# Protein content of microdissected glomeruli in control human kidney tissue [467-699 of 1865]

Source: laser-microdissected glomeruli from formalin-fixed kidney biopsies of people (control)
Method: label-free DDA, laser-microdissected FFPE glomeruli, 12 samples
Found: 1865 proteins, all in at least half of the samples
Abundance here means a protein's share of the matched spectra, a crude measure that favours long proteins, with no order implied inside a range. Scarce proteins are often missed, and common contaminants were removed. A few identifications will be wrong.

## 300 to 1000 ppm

| symbol | description |
| --- | --- |
| ACAA2 | 3-ketoacyl-CoA thiolase, mitochondrial |
| ACAT1 | Acetyl-CoA acetyltransferase, mitochondrial |
| ACTR1B | Beta-centractin |
| AGT | Angiotensinogen |
| AHCY | Adenosylhomocysteinase |
| AIF1 | Allograft inflammatory factor 1 |
| AIFM1 | Apoptosis-inducing factor 1, mitochondrial |
| AK1 | Adenylate kinase isoenzyme 1 |
| ALDOC | Fructose-bisphosphate aldolase C |
| AP2A2 | AP-2 complex subunit alpha-2 |
| AP2M1 | AP-2 complex subunit mu |
| APEX1 | DNA repair nuclease/redox regulator APEX1 |
| APOH | Beta-2-glycoprotein 1 |
| APPL1 | DCC-interacting protein 13-alpha |
| ARF6 | ADP-ribosylation factor 6 |
| ARHGDIB | Rho GDP-dissociation inhibitor 2 |
| ARPC1A | Actin-related protein 2/3 complex subunit 1A |
| ARPC3 | Actin-related protein 2/3 complex subunit 3 |
| ARPC4 | Actin-related protein 2/3 complex subunit 4 |
| ATP1B1 | Sodium/potassium-transporting ATPase subunit beta-1 |
| ATP5F1C | ATP synthase F(1) complex subunit gamma, mitochondrial |
| ATP5PD | ATP synthase peripheral stalk subunit d, mitochondrial |
| ATP5PO | ATP synthase peripheral stalk subunit OSCP, mitochondrial |
| ATP6V1B1/ATP6V1B2 | V-type proton ATPase subunit B, kidney isoform |
| AZGP1 | Zinc-alpha-2-glycoprotein |
| BANF1 | Barrier-to-autointegration factor |
| C11orf54 | Ester hydrolase C11orf54 |
| C4BPA | C4b-binding protein alpha chain |
| CAPZA1 | F-actin-capping protein subunit alpha-1 |
| CAST | Calpastatin |
| CAVIN1 | Caveolae-associated protein 1 |
| CAVIN2 | Caveolae-associated protein 2 |
| CFB | Complement factor B |
| CIRBP | Cold-inducible RNA-binding protein |
| CLTA | Clathrin light chain A |
| CLTB | Clathrin light chain B |
| CMBL | Carboxymethylenebutenolidase homolog |
| CNN2 | Calponin-2 |
| COL1A1 | Collagen alpha-1(I) chain |
| COMT | Catechol O-methyltransferase |
| COPG1 | Coatomer subunit gamma-1 |
| COTL1 | Coactosin-like protein |
| CPNE3/CPNE6/CPNE4/… | Copine-3 |
| CRYZ | Quinone oxidoreductase |
| CS | Citrate synthase, mitochondrial |
| CSRP2 | Cysteine and glycine-rich protein 2 |
| CSTB | Cystatin-B |
| CTNNB1 | Catenin beta-1 |
| CYB5A | Cytochrome b5 |
| CYB5R1 | NADH-cytochrome b5 reductase 1 |
| DBN1 | Drebrin |
| DCXR | L-xylulose reductase |
| DDOST | Dolichyl-diphosphooligosaccharide--protein glycosyltransferase 48 kDa subunit |
| DECR1 | 2,4-dienoyl-CoA reductase [(3E)-enoyl-CoA-producing], mitochondrial |
| DLAT | Dihydrolipoyllysine-residue acetyltransferase component of pyruvate dehydrogenase complex, mitochondrial |
| DLST | Dihydrolipoyllysine-residue succinyltransferase component of 2-oxoglutarate dehydrogenase complex, mitochondrial |
| DNM1L | Dynamin-1-like protein |
| DNPEP | Aspartyl aminopeptidase |
| DYNC1I2 | Cytoplasmic dynein 1 intermediate chain 2 |
| ECH1 | Delta(3,5)-Delta(2,4)-dienoyl-CoA isomerase, mitochondrial |
| ECI1 | Enoyl-CoA delta isomerase 1, mitochondrial |
| EFHD1 | EF-hand domain-containing protein D1 |
| EHD1 | EH domain-containing protein 1 |
| EIF4H | Eukaryotic translation initiation factor 4H |
| EMD | Emerin |
| EML1 | Echinoderm microtubule-associated protein-like 1 |
| ENG | Endoglin |
| EPB41L5 | Band 4.1-like protein 5 |
| EPHX1 | Epoxide hydrolase 1 |
| ERP44 | Endoplasmic reticulum resident protein 44 |
| ETFA | Electron transfer flavoprotein subunit alpha, mitochondrial |
| ETFB | Electron transfer flavoprotein subunit beta |
| F9 | Coagulation factor IX |
| FGF1 | Fibroblast growth factor 1 |
| FH | Fumarate hydratase, mitochondrial |
| FHL3 | Four and a half LIM domains protein 3 |
| FLOT1 | Flotillin-1 |
| FLOT2 | Flotillin-2 |
| FTH1 | Ferritin heavy chain |
| FTL | Ferritin light chain |
| FUBP1 | Far upstream element-binding protein 1 |
| GBE1 | 1,4-alpha-glucan-branching enzyme |
| GC | Vitamin D-binding protein |
| GLO1 | Lactoylglutathione lyase |
| GNA11 | Guanine nucleotide-binding protein subunit alpha-11 |
| GNAL/GNAS | Guanine nucleotide-binding protein G(olf) subunit alpha |
| GNB2/LZTS2 | Guanine nucleotide-binding protein G(I)/G(S)/G(T) subunit beta-2 |
| GOT1 | Aspartate aminotransferase, cytoplasmic |
| GOT2 | Aspartate aminotransferase, mitochondrial |
| GPHN | Gephyrin |
| GPX3 | Glutathione peroxidase 3 |
| GSTM3 | Glutathione S-transferase Mu 3 |
| GSTO1 | Glutathione S-transferase omega-1 |
| H1-10 | Histone H1.10 |
| H2AC20/H2AC18 | Histone H2A type 2-C |
| H3-7 | Histone H3-7 |
| HADH | Hydroxyacyl-coenzyme A dehydrogenase, mitochondrial |
| HDGF | Hepatoma-derived growth factor |
| HDLBP | Vigilin |
| HINT1 | Adenosine 5'-monophosphoramidase HINT1 |
| HLA-DRA/HLA-DQA2 | HLA class II histocompatibility antigen, DR alpha chain |
| HLA-DRB1 | HLA class II histocompatibility antigen, DRB1 beta chain |
| HNRNPA0 | Heterogeneous nuclear ribonucleoprotein A0 |
| HNRNPD | Heterogeneous nuclear ribonucleoprotein D0 |
| HNRNPH3 | Heterogeneous nuclear ribonucleoprotein H3 |
| HNRNPUL2 | Heterogeneous nuclear ribonucleoprotein U-like protein 2 |
| HSD17B12 | Very-long-chain 3-oxoacyl-CoA reductase |
| HSPA2 | Heat shock-related 70 kDa protein 2 |
| IGHG4 | Immunoglobulin heavy constant gamma 4 |
| ILF2 | Interleukin enhancer-binding factor 2 |
| IMMT | MICOS complex subunit MIC60 |
| INHBE | Inhibin beta E chain |
| KANK3 | KN motif and ankyrin repeat domain-containing protein 3 |
| KHSRP | Far upstream element-binding protein 2 |
| KRT18 | Keratin, type I cytoskeletal 18 |
| LAMA2 | Laminin subunit alpha-2 |
| LAMB1 | Laminin subunit beta-1 |
| LAMP1 | Lysosome-associated membrane glycoprotein 1 |
| LEMD2 | LEM domain-containing protein 2 |
| LTA4H | Leukotriene A-4 hydrolase |
| LYZ | Lysozyme C |
| MAP6 | Microtubule-associated protein 6 |
| MAPK3/MAPK4 | Mitogen-activated protein kinase 3 |
| MMRN2 | Multimerin-2 |
| MTHFD1 | C-1-tetrahydrofolate synthase, cytoplasmic |
| MYL9 | Myosin regulatory light polypeptide 9 |
| MYO6 | Unconventional myosin-VI |
| NAPA/NAPB | Alpha-soluble NSF attachment protein |
| NDUFA9 | NADH dehydrogenase [ubiquinone] 1 alpha subcomplex subunit 9, mitochondrial |
| NDUFS1 | NADH-ubiquinone oxidoreductase 75 kDa subunit, mitochondrial |
| NFASC | Neurofascin |
| NIBAN2 | Protein Niban 2 |
| PALM2AKAP2 | PALM2-AKAP2 fusion protein |
| PAPLN | Papilin |
| PCBP2 | Poly(rC)-binding protein 2 |
| PCMT1 | Protein-L-isoaspartate(D-aspartate) O-methyltransferase |
| PCYOX1 | Prenylcysteine oxidase 1 |
| PDGFRB | Platelet-derived growth factor receptor beta |
| PDHB | Pyruvate dehydrogenase E1 component subunit beta, mitochondrial |
| PEPD | Xaa-Pro dipeptidase |
| PGLS | 6-phosphogluconolactonase |
| PHPT1 | 14 kDa phosphohistidine phosphatase |
| PLA2R1 | Secretory phospholipase A2 receptor |
| POSTN | Periostin |
| PPIB | Peptidyl-prolyl cis-trans isomerase B |
| PPM1F | Protein phosphatase 1F |
| PPP1R12A | Protein phosphatase 1 regulatory subunit 12A |
| PRDX3 | Thioredoxin-dependent peroxide reductase, mitochondrial |
| PRDX5 | Peroxiredoxin-5, mitochondrial |
| PRKAR2B | cAMP-dependent protein kinase type II-beta regulatory subunit |
| PRKCSH | Glucosidase 2 subunit beta |
| PSAP | Prosaposin |
| PSMA1 | Proteasome subunit alpha type-1 |
| PSMA3 | Proteasome subunit alpha type-3 |
| PSMA7/PSMA8 | Proteasome subunit alpha type-7 |
| PSMB1 | Proteasome subunit beta type-1 |
| PSMB2 | Proteasome subunit beta type-2 |
| PSMD2 | 26S proteasome non-ATPase regulatory subunit 2 |
| PSME2 | Proteasome activator complex subunit 2 |
| PTGR1 | Prostaglandin reductase 1 |
| PURA | Transcriptional activator protein Pur-alpha |
| PYGB | Glycogen phosphorylase, brain form |
| RAB14 | Ras-related protein Rab-14 |
| RAB21 | Ras-related protein Rab-21 |
| RAB2A | Ras-related protein Rab-2A |
| RAB6A/RAB39A/RAB6B | Ras-related protein Rab-6A |
| RAD23B | UV excision repair protein RAD23 homolog B |
| RAI14 | Ankycorbin |
| RALY | RNA-binding protein Raly |
| RPL10A | Large ribosomal subunit protein uL1 |
| RPL12 | Large ribosomal subunit protein uL11 |
| RPL13 | Large ribosomal subunit protein eL13 |
| RPL14 | Large ribosomal subunit protein eL14 |
| RPL15 | Large ribosomal subunit protein eL15 |
| RPL18 | Large ribosomal subunit protein eL18 |
| RPL7A | Large ribosomal subunit protein eL8 |
| RPL8 | Large ribosomal subunit protein uL2 |
| RPL9 | Large ribosomal subunit protein uL6 |
| RPLP2 | Large ribosomal subunit protein P2 |
| RPS11 | Small ribosomal subunit protein uS17 |
| RPS15A | Small ribosomal subunit protein uS8 |
| RPS19 | Small ribosomal subunit protein eS19 |
| RPS2 | Small ribosomal subunit protein uS5 |
| RPS6 | Small ribosomal subunit protein eS6 |
| RPS7 | Small ribosomal subunit protein eS7 |
| RPS8 | Small ribosomal subunit protein eS8 |
| RPS9 | Small ribosomal subunit protein uS4 |
| S100A11 | Protein S100-A11 |
| S100A8 | Protein S100-A8 |
| SCARB2 | Lysosome membrane protein 2 |
| SEC31A | Protein transport protein Sec31A |
| SETSIP/SET | Protein SETSIP |
| SFXN3 | Sideroflexin-3 |
| SLC25A11 | Mitochondrial 2-oxoglutarate/malate carrier protein |
| SLC25A4 | ADP/ATP translocase 1 |
| SLCO2A1 | Solute carrier organic anion transporter family member 2A1 |
| SNTB2 | Beta-2-syntrophin |
| SNX1 | Sorting nexin-1 |
| SOD1 | Superoxide dismutase [Cu-Zn] |
| SOD2 | Superoxide dismutase [Mn], mitochondrial |
| SORBS3 | Vinexin |
| SPTB | Spectrin beta chain, erythrocytic |
| SRSF1 | Serine/arginine-rich splicing factor 1 |
| SSB | Lupus La protein |
| ST13/ST13P4/ST13P5 | Hsc70-interacting protein |
| STAT1 | Signal transducer and activator of transcription 1-alpha/beta |
| STIP1 | Stress-induced-phosphoprotein 1 |
| SUCLG1 | Succinate--CoA ligase [ADP/GDP-forming] subunit alpha, mitochondrial |
| SUCLG2 | Succinate--CoA ligase [GDP-forming] subunit beta, mitochondrial |
| SUN1 | SUN domain-containing protein 1 |
| SYNE1 | Nesprin-1 |
| TKFC | Triokinase/FMN cyclase |
| TPD52 | Tumor protein D52 |
| TPD52L2 | Tumor protein D54 |
| TPM1 | Tropomyosin alpha-1 chain |
| TPM3 | Tropomyosin alpha-3 chain |
| TPP1 | Tripeptidyl-peptidase 1 |
| TRIP6 | Thyroid receptor-interacting protein 6 |
| TUBA1B/TUBA4B | Tubulin alpha-1B chain |
| TUBB6 | Tubulin beta-6 chain |
| TXN | Thioredoxin |
| TXNRD1/TXNRD2 | Thioredoxin reductase 1, cytoplasmic |
| UBE2N/UBE2NL | Ubiquitin-conjugating enzyme E2 N |
| UQCRC2 | Cytochrome b-c1 complex subunit 2, mitochondrial |
| UQCRFS1P1/UQCRFS1 | Putative cytochrome b-c1 complex subunit Rieske-like protein 1 |
| USP5/USP13 | Ubiquitin carboxyl-terminal hydrolase 5 |
| VAMP1/VAMP3 | Vesicle-associated membrane protein 1 |
| VARS1 | Valine--tRNA ligase |
| VASP | Vasodilator-stimulated phosphoprotein |
| VDAC1 | Non-selective voltage-gated ion channel VDAC1 |
| VDAC2 | Non-selective voltage-gated ion channel VDAC2 |
| WASL | Actin nucleation-promoting factor WASL |
| YWHAH | 14-3-3 protein eta |